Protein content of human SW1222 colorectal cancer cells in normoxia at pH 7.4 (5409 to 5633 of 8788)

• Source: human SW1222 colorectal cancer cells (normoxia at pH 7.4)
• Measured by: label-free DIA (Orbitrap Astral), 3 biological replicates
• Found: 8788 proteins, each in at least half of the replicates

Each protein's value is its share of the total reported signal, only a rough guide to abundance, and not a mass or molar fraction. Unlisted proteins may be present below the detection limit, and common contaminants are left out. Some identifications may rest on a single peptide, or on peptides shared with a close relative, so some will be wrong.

• AP1AR (AP-1 complex-associated regulatory protein) [Q63HQ0] — 7.1 ppm
• C6orf120 (UPF0669 protein C6orf120) [Q7Z4R8] — 7.1 ppm
• ADAT1 (tRNA-specific adenosine deaminase 1) [Q9BUB4] — 7.1 ppm
• CSNK1G1 (Casein kinase I isoform gamma-1) [Q9HCP0] — 7.1 ppm
• SUV39H2 (Histone-lysine N-methyltransferase SUV39H2) [Q9H5I1] — 7.1 ppm
• YDJC (Carbohydrate deacetylase) [A8MPS7] — 7.1 ppm
• VPS41 (Vacuolar protein sorting-associated protein 41 homolog) [P49754] — 7.1 ppm
• C19orf47 (Uncharacterized protein C19orf47) [Q8N9M1] — 7.1 ppm
• ABTB2 (Ankyrin repeat and BTB/POZ domain-containing protein 2) [Q8N961] — 7.1 ppm
• HOXB7 (Homeobox protein Hox-B7) [P09629] — 7.1 ppm
• MACROD1 (ADP-ribose glycohydrolase MACROD1) [Q9BQ69] — 7.1 ppm
• KATNB1 (Katanin p80 WD40 repeat-containing subunit B1) [Q9BVA0] — 7.1 ppm
• NSD3 (Histone-lysine N-methyltransferase NSD3) [Q9BZ95] — 7 ppm
• RECQL4 (ATP-dependent DNA helicase Q4) [O94761] — 7 ppm
• IFT25 (Intraflagellar transport protein 25 homolog) [Q9Y547] — 7 ppm, found in 2 of 3
• RPP14 (Ribonuclease P protein subunit p14) [O95059] — 7 ppm
• SPPL2A (Signal peptide peptidase-like 2A) [Q8TCT8] — 7 ppm
• LRCH4 (Leucine-rich repeat and calponin homology domain-containing protein 4) [O75427] — 7 ppm
• TGFBR1 (TGF-beta receptor type-1) [P36897] — 7 ppm
• PCK1 (Phosphoenolpyruvate carboxykinase, cytosolic [GTP]) [P35558] — 7 ppm
• TMEM238 (Transmembrane protein 238) [C9JI98] — 7 ppm
• TMEM245 (Transmembrane protein 245) [Q9H330] — 7 ppm
• PIP5K1A (Phosphatidylinositol 4-phosphate 5-kinase type-1 alpha) [Q99755] — 7 ppm
• LHPP (Phospholysine phosphohistidine inorganic pyrophosphate phosphatase) [Q9H008] — 7 ppm
• TVP23B (Golgi apparatus membrane protein TVP23 homolog B) [Q9NYZ1] — 7 ppm
• LRIF1 (Ligand-dependent nuclear receptor-interacting factor 1) [Q5T3J3] — 7 ppm
• ANKRD13A (Ankyrin repeat domain-containing protein 13A) [Q8IZ07] — 7 ppm
• TMPRSS2 (Transmembrane protease serine 2) [O15393] — 7 ppm
• KICS2 (KICSTOR subunit 2) [Q96MD2] — 7 ppm
• ST6GALNAC1 (Alpha-N-acetylgalactosaminide alpha-2,6-sialyltransferase 1) [Q9NSC7] — 7 ppm
• FNBP1 (Formin-binding protein 1) [Q96RU3] — 7 ppm
• STEAP2 (Metalloreductase STEAP2) [Q8NFT2] — 7 ppm
• PPP1R14B (Protein phosphatase 1 regulatory subunit 14B) [Q96C90] — 7 ppm
• TFDP1 (Transcription factor Dp-1) [Q14186] — 6.9 ppm
• ENTR1 (Endosome-associated-trafficking regulator 1) [Q96C92] — 6.9 ppm
• FAM171A1 (Protein FAM171A1) [Q5VUB5] — 6.9 ppm
• METTL5 (rRNA N(6)-adenosine-methyltransferase METTL5) [Q9NRN9] — 6.9 ppm
• RUFY2 (RUN and FYVE domain-containing protein 2) [Q8WXA3] — 6.9 ppm
• CETN2 (Centrin-2) [P41208] — 6.9 ppm
• MCM10 (Protein MCM10 homolog) [Q7L590] — 6.9 ppm
• PTGR3 (Prostaglandin reductase 3) [Q8N4Q0] — 6.9 ppm
• HGFAC (Hepatocyte growth factor activator serine protease) [Q04756] — 6.9 ppm
• PIK3R4 (Phosphoinositide 3-kinase regulatory subunit 4) [Q99570] — 6.9 ppm
• ZC3H3 (Zinc finger CCCH domain-containing protein 3) [Q8IXZ2] — 6.9 ppm
• SH2D3A (SH2 domain-containing protein 3A) [Q9BRG2] — 6.9 ppm
• LETMD1 (LETM1 domain-containing protein 1) [Q6P1Q0] — 6.9 ppm
• DCAF11 (DDB1- and CUL4-associated factor 11) [Q8TEB1] — 6.9 ppm
• C8orf76 (Uncharacterized protein C8orf76) [Q96K31] — 6.9 ppm
• ARG1 (Arginase-1) [P05089] — 6.9 ppm
• SCAPER (S phase cyclin A-associated protein in the endoplasmic reticulum) [Q9BY12] — 6.9 ppm
• TBC1D10A (TBC1 domain family member 10A) [Q9BXI6] — 6.9 ppm
• PRKD2 (Serine/threonine-protein kinase D2) [Q9BZL6] — 6.9 ppm
• SIK3 (Serine/threonine-protein kinase SIK3) [Q9Y2K2] — 6.9 ppm
• CYBA (Cytochrome b-245 light chain) [P13498] — 6.9 ppm
• RABGAP1L (Rab GTPase-activating protein 1-like, isoform 10) [B7ZAP0] — 6.9 ppm
• MOB2 (MOB kinase activator 2) [Q70IA6] — 6.9 ppm
• ZNF268 (Zinc finger protein 268) [Q14587] — 6.9 ppm
• OTUD7B (OTU domain-containing protein 7B) [Q6GQQ9] — 6.9 ppm
• TRAPPC8 (Trafficking protein particle complex subunit 8) [Q9Y2L5] — 6.9 ppm
• SMG1 (Serine/threonine-protein kinase SMG1) [Q96Q15] — 6.8 ppm
• UBE2W (Ubiquitin-conjugating enzyme E2 W) [Q96B02] — 6.8 ppm
• BABAM1 (BRISC and BRCA1-A complex member 1) [Q9NWV8] — 6.8 ppm
• PLPP2 (Phospholipid phosphatase 2) [O43688] — 6.8 ppm
• TMEM223 (Transmembrane protein 223) [A0PJW6] — 6.8 ppm
• KCNE3 (Potassium voltage-gated channel subfamily E member 3) [Q9Y6H6] — 6.8 ppm
• IGF1R (Insulin-like growth factor 1 receptor) [P08069] — 6.8 ppm
• ROR1 (Inactive tyrosine-protein kinase transmembrane receptor ROR1) [Q01973] — 6.8 ppm
• PHLDB1 (Pleckstrin homology-like domain family B member 1) [Q86UU1] — 6.8 ppm
• STX10 (Syntaxin-10) [O60499] — 6.8 ppm
• DNAJC14 (DnaJ homolog subfamily C member 14) [Q6Y2X3] — 6.8 ppm
• ZNF316 (Zinc finger protein 316) [A6NFI3] — 6.8 ppm
• JMJD1C (Probable JmjC domain-containing histone demethylation protein 2C) [Q15652] — 6.8 ppm
• ING1 (Inhibitor of growth protein 1) [Q9UK53] — 6.8 ppm
• STX12 (Syntaxin-12) [Q86Y82] — 6.8 ppm
• SURF1 (Surfeit locus protein 1) [Q15526] — 6.8 ppm
• UBAP1 (Ubiquitin-associated protein 1) [Q9NZ09] — 6.8 ppm
• GLB1L2 (Beta-galactosidase-1-like protein 2) [Q8IW92] — 6.8 ppm
• UGT8 (2-hydroxyacylsphingosine 1-beta-galactosyltransferase) [Q16880] — 6.8 ppm
• XRCC3 (DNA repair protein XRCC3) [O43542] — 6.7 ppm
• EPN2 (Epsin-2) [O95208] — 6.7 ppm
• KCNAB2 (Voltage-gated potassium channel subunit beta-2) [Q13303] — 6.7 ppm
• INTS5 (Integrator complex subunit 5) [Q6P9B9] — 6.7 ppm
• ATN1 (Atrophin-1) [P54259] — 6.7 ppm
• TEX2 (Testis-expressed protein 2) [Q8IWB9] — 6.7 ppm
• DMAC1 (Distal membrane-arm assembly complex protein 1) [Q96GE9] — 6.7 ppm
• SETD7 (Histone-lysine N-methyltransferase SETD7) [Q8WTS6] — 6.7 ppm
• HEPH (Hephaestin) [Q9BQS7] — 6.7 ppm
• RBBP8 (DNA endonuclease RBBP8) [Q99708] — 6.7 ppm
• PPM1H (Protein phosphatase 1H) [Q9ULR3] — 6.7 ppm
• GNPTG (N-acetylglucosamine-1-phosphotransferase subunit gamma) [Q9UJJ9] — 6.7 ppm
• EFNB1 (Ephrin-B1) [P98172] — 6.7 ppm
• NAA16 (N-alpha-acetyltransferase 16, NatA auxiliary subunit) [Q6N069] — 6.7 ppm
• MTNAP1 (Mitochondrial nucleoid-associated protein 1) [Q9BSJ5] — 6.7 ppm
• CHD2 (Chromodomain-helicase-DNA-binding protein 2) [O14647] — 6.7 ppm
• GPATCH2 (G patch domain-containing protein 2) [Q9NW75] — 6.7 ppm
• SMYD2 (N-lysine methyltransferase SMYD2) [Q9NRG4] — 6.7 ppm
• FANCL (E3 ubiquitin-protein ligase FANCL) [Q9NW38] — 6.7 ppm
• APC (Adenomatous polyposis coli protein) [P25054] — 6.7 ppm
• CCDC137 (Coiled-coil domain-containing protein 137) [Q6PK04] — 6.7 ppm
• TBC1D2 (TBC1 domain family member 2A) [Q9BYX2] — 6.7 ppm
• ETV3 (ETS translocation variant 3) [P41162] — 6.6 ppm
• HAUS3 (HAUS augmin-like complex subunit 3) [Q68CZ6] — 6.6 ppm
• KLF13 (Krueppel-like factor 13) [Q9Y2Y9] — 6.6 ppm
• PPP4R1 (Serine/threonine-protein phosphatase 4 regulatory subunit 1) [Q8TF05] — 6.6 ppm
• HSPA12A (Heat shock 70 kDa protein 12A) [O43301] — 6.6 ppm
• DPH1 (2-(3-amino-3-carboxypropyl)histidine synthase subunit 1) [Q9BZG8] — 6.6 ppm
• RPTOR (Regulatory-associated protein of mTOR) [Q8N122] — 6.6 ppm
• SLC25A19 (Mitochondrial thiamine pyrophosphate carrier) [Q9HC21] — 6.6 ppm
• COX18 (Cytochrome c oxidase assembly protein COX18, mitochondrial) [Q8N8Q8] — 6.6 ppm
• TUBGCP6 (Gamma-tubulin complex component 6) [Q96RT7] — 6.6 ppm
• B3GNT3 (N-acetyllactosaminide beta-1,3-N-acetylglucosaminyltransferase 3) [Q9Y2A9] — 6.6 ppm
• RALGAPB (Ral GTPase-activating protein subunit beta) [Q86X10] — 6.6 ppm
• NPRL3 (GATOR1 complex protein NPRL3) [Q12980] — 6.6 ppm
• PAFAH2 (Platelet-activating factor acetylhydrolase 2, cytoplasmic) [Q99487] — 6.6 ppm
• MECOM (Histone-lysine N-methyltransferase MECOM) [Q03112] — 6.6 ppm
• TSC22D4 (TSC22 domain family protein 4) [Q9Y3Q8] — 6.6 ppm
• JAK1 (Tyrosine-protein kinase JAK1) [P23458] — 6.6 ppm
• SSH3 (Protein phosphatase Slingshot homolog 3) [Q8TE77] — 6.6 ppm
• RUNX3 (Runt-related transcription factor 3) [Q13761] — 6.6 ppm
• PAN2 (PAN2-PAN3 deadenylation complex catalytic subunit PAN2) [Q504Q3] — 6.6 ppm
• BAD (Bcl2-associated agonist of cell death) [Q92934] — 6.6 ppm
• COMMD9 (COMM domain-containing protein 9) [Q9P000] — 6.6 ppm
• LANCL2 (LanC-like protein 2) [Q9NS86] — 6.6 ppm
• SLC20A2 (Sodium-dependent phosphate transporter 2) [Q08357] — 6.6 ppm
• ALDH5A1 (Succinate-semialdehyde dehydrogenase, mitochondrial) [P51649] — 6.6 ppm
• PDSS1 (All trans-polyprenyl-diphosphate synthase PDSS1) [Q5T2R2] — 6.6 ppm
• ST6GAL1 (Beta-galactoside alpha-2,6-sialyltransferase 1) [P15907] — 6.5 ppm
• REST (RE1-silencing transcription factor) [Q13127] — 6.5 ppm
• PIK3C3 (Phosphatidylinositol 3-kinase catalytic subunit type 3) [Q8NEB9] — 6.5 ppm
• NMNAT1 (Nicotinamide/nicotinic acid mononucleotide adenylyltransferase 1) [Q9HAN9] — 6.5 ppm
• NBAS (NBAS subunit of NRZ tethering complex) [A2RRP1] — 6.5 ppm
• LCK (Tyrosine-protein kinase Lck) [P06239] — 6.5 ppm
• DDX49 (Probable ATP-dependent RNA helicase DDX49) [Q9Y6V7] — 6.5 ppm
• GPBP1L1 (Vasculin-like protein 1) [Q9HC44] — 6.5 ppm
• PRPF18 (Pre-mRNA-splicing factor 18) [Q99633] — 6.5 ppm
• STIL (SCL-interrupting locus protein) [Q15468] — 6.5 ppm
• MED12 (Mediator of RNA polymerase II transcription subunit 12) [Q93074] — 6.5 ppm
• ZC3H8 (Zinc finger CCCH domain-containing protein 8) [Q8N5P1] — 6.5 ppm
• TBC1D9B (TBC1 domain family member 9B) [Q66K14] — 6.5 ppm
• MYL6B (Myosin light chain 6B) [P14649] — 6.5 ppm
• UGT1A10 (UDP-glucuronosyltransferase 1A10) [Q9HAW8] — 6.5 ppm
• PHF19 (PHD finger protein 19) [Q5T6S3] — 6.5 ppm
• PMM1 (Phosphomannomutase 1) [Q92871] — 6.5 ppm
• LIG4 (DNA ligase 4) [P49917] — 6.5 ppm
• TRADD (Tumor necrosis factor receptor type 1-associated DEATH domain protein) [Q15628] — 6.5 ppm
• RAD54B (DNA repair and recombination protein RAD54B) [Q9Y620] — 6.4 ppm
• TECPR1 (Tectonin beta-propeller repeat-containing protein 1) [Q7Z6L1] — 6.4 ppm
• ASAP2 (Arf-GAP with SH3 domain, ANK repeat and PH domain-containing protein 2) [O43150] — 6.4 ppm
• CLCN3 (H(+)/Cl(-) exchange transporter 3) [P51790] — 6.4 ppm
• FBXL6 (F-box/LRR-repeat protein 6) [Q8N531] — 6.4 ppm
• RAD51C (DNA repair protein RAD51 homolog 3) [O43502] — 6.4 ppm
• CMTM6 (CKLF-like MARVEL transmembrane domain-containing protein 6) [Q9NX76] — 6.4 ppm
• NDUFA11 (NADH dehydrogenase [ubiquinone] 1 alpha subcomplex subunit 11) [Q86Y39] — 6.4 ppm
• SLC33A1 (Acetyl-coenzyme A transporter 1) [O00400] — 6.4 ppm
• MPV17L2 (Mpv17-like protein 2) [Q567V2] — 6.4 ppm
• TCEA3 (Transcription elongation factor A protein 3) [O75764] — 6.4 ppm
• CARNMT1 (Carnosine N-methyltransferase) [Q8N4J0] — 6.4 ppm
• TBCEL (Tubulin-specific chaperone cofactor E-like protein) [Q5QJ74] — 6.4 ppm
• OSBPL1A (Oxysterol-binding protein-related protein 1) [Q9BXW6] — 6.4 ppm
• DLGAP4 (Disks large-associated protein 4) [Q9Y2H0] — 6.4 ppm
• PPP2R5A (Serine/threonine-protein phosphatase 2A 56 kDa regulatory subunit alpha isoform) [Q15172] — 6.4 ppm
• CCDC127 (Coiled-coil domain-containing protein 127) [Q96BQ5] — 6.4 ppm
• ITM2B (Integral membrane protein 2B) [Q9Y287] — 6.4 ppm
• MUL1 (Mitochondrial ubiquitin ligase activator of NFKB 1) [Q969V5] — 6.4 ppm
• KDM1B (Lysine-specific histone demethylase 2) [Q8NB78] — 6.4 ppm
• MAN2A1 (Alpha-mannosidase 2) [Q16706] — 6.4 ppm
• ZBTB38 (Zinc finger and BTB domain-containing protein 38) [Q8NAP3] — 6.4 ppm
• FER (Tyrosine-protein kinase Fer) [P16591] — 6.4 ppm
• PIKFYVE (1-phosphatidylinositol 3-phosphate 5-kinase) [Q9Y2I7] — 6.4 ppm
• MT-ND4 (NADH-ubiquinone oxidoreductase chain 4) [P03905] — 6.4 ppm
• MGAT1 (Alpha-1,3-mannosyl-glycoprotein 2-beta-N-acetylglucosaminyltransferase) [P26572] — 6.4 ppm
• BCL11A (BCL11 transcription factor A) [Q9H165] — 6.4 ppm
• TBC1D22B (TBC1 domain family member 22B) [Q9NU19] — 6.3 ppm
• TRIM2 (Tripartite motif-containing protein 2) [Q9C040] — 6.3 ppm
• VRK2 (Serine/threonine-protein kinase VRK2) [Q86Y07] — 6.3 ppm
• BECN1 (Beclin-1) [Q14457] — 6.3 ppm
• TRIO (Triple functional domain protein) [O75962] — 6.3 ppm
• TRAPPC2L (Trafficking protein particle complex subunit 2-like protein) [Q9UL33] — 6.3 ppm
• FTCDNL1 (Formiminotransferase N-terminal subdomain-containing protein) [E5RQL4] — 6.3 ppm, found in 2 of 3
• CMTR2 (Cap-specific mRNA (nucleoside-2'-O-)-methyltransferase 2) [Q8IYT2] — 6.3 ppm
• IL1R2 (Interleukin-1 receptor type 2) [P27930] — 6.3 ppm
• MTX3 (Metaxin-3) [Q5HYI7] — 6.3 ppm
• NUBPL (Iron-sulfur cluster transfer protein NUBPL) [Q8TB37] — 6.3 ppm
• MED14 (Mediator of RNA polymerase II transcription subunit 14) [O60244] — 6.3 ppm
• TMEM109 (Voltage-gated monoatomic cation channel TMEM109) [Q9BVC6] — 6.3 ppm
• GLTP (Glycolipid transfer protein) [Q9NZD2] — 6.3 ppm
• YBEY (Endoribonuclease YbeY) [P58557] — 6.3 ppm
• ALKBH1 (Nucleic acid dioxygenase ALKBH1) [Q13686] — 6.3 ppm
• TSEN2 (tRNA-splicing endonuclease subunit Sen2) [Q8NCE0] — 6.3 ppm
• C2CD2 (C2 domain-containing protein 2) [Q9Y426] — 6.3 ppm
• MCRS1 (Microspherule protein 1) [Q96EZ8] — 6.3 ppm
• FBXL18 (F-box/LRR-repeat protein 18) [Q96ME1] — 6.3 ppm
• POMGNT2 (Protein O-linked-mannose beta-1,4-N-acetylglucosaminyltransferase 2) [Q8NAT1] — 6.3 ppm
• SETD1A (Histone-lysine N-methyltransferase SETD1A) [O15047] — 6.3 ppm
• ZNF385A (Zinc finger protein 385A) [Q96PM9] — 6.3 ppm
• BACC1 (BPTF-associated chromatin complex component 1) [Q8IXM2] — 6.3 ppm
• TLK1 (Serine/threonine-protein kinase tousled-like 1) [Q9UKI8] — 6.3 ppm
• SH3BP5 (SH3 domain-binding protein 5) [O60239] — 6.3 ppm
• UNK (RING finger protein unkempt homolog) [Q9C0B0] — 6.2 ppm
• ABHD12 (Lysophosphatidylserine lipase ABHD12) [Q8N2K0] — 6.2 ppm
• ZNF574 (Zinc finger protein 574) [Q6ZN55] — 6.2 ppm
• ELP6 (Elongator complex protein 6) [Q0PNE2] — 6.2 ppm
• PDPK1 (3-phosphoinositide-dependent protein kinase 1) [O15530] — 6.2 ppm
• CCDC71L (Coiled-coil domain-containing protein 71L) [Q8N9Z2] — 6.2 ppm
• HUS1 (Checkpoint protein HUS1) [O60921] — 6.2 ppm
• VPS50 (Syndetin) [Q96JG6] — 6.2 ppm
• VRK3 (Serine/threonine-protein kinase VRK3) [Q8IV63] — 6.2 ppm
• CENPH (Centromere protein H) [Q9H3R5] — 6.2 ppm
• INTS2 (Integrator complex subunit 2) [Q9H0H0] — 6.2 ppm
• RECQL5 (ATP-dependent DNA helicase Q5) [O94762] — 6.2 ppm
• RALBP1 (RalA-binding protein 1) [Q15311] — 6.2 ppm
• SFXN3 (Sideroflexin-3) [Q9BWM7] — 6.2 ppm
• BICD2 (Protein bicaudal D homolog 2) [Q8TD16] — 6.2 ppm
• PTCD2 (Pentatricopeptide repeat-containing protein 2, mitochondrial) [Q8WV60] — 6.2 ppm
• NAXD (ATP-dependent (S)-NAD(P)H-hydrate dehydratase) [Q8IW45] — 6.2 ppm
• IFT81 (Intraflagellar transport protein 81 homolog) [Q8WYA0] — 6.2 ppm
• BCL9 (B-cell CLL/lymphoma 9 protein) [O00512] — 6.2 ppm
• RCOR3 (REST corepressor 3) [Q9P2K3] — 6.2 ppm
• NDUFC2 (NADH dehydrogenase [ubiquinone] 1 subunit C2) [O95298] — 6.2 ppm
• FOXO3 (Forkhead box protein O3) [O43524] — 6.2 ppm
• SPICE1 (Spindle and centriole-associated protein 1) [Q8N0Z3] — 6.2 ppm
• CEP170B (Centrosomal protein of 170 kDa protein B) [Q9Y4F5] — 6.2 ppm
• CRYBG3 (Very large A-kinase anchor protein) [Q68DQ2] — 6.2 ppm
• CCNH (Cyclin-H) [P51946] — 6.2 ppm
• BORCS6 (BLOC-1-related complex subunit 6) [Q96GS4] — 6.2 ppm